Caenorhabditis elegans clec-72, C-type LECtin [Q9N3W5]

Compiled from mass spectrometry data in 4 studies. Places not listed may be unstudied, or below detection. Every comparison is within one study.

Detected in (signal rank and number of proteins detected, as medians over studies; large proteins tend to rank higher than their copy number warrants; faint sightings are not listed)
  whole organism  #2100 of 3200 (1 study)
  young adult  #2800 of 4900 (1 study)

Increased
  whole L1 larvae of Caenorhabditis elegans (wild type N2) | UV-B (60 mJ/cm2, 6 h) vs mock treatment | 3.4x (n=5)
  whole L1 larvae of Caenorhabditis elegans lin-52(n771) mutants | UV-B (60 mJ/cm2, 6 h) vs mock treatment | 3.4x (n=5)
  whole daf-2(e1370) mutant Caenorhabditis elegans larvae | L3 larvae (exiting dauer) vs dauer larvae | quantified only in L3 larva (n=3)

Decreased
  whole 4-day-old adult Caenorhabditis elegans EG1285 unc-47p::GFP GABAergic reporter worms | 200 µg/mL silica nanoparticles vs water mock control | 1.8x (n=6)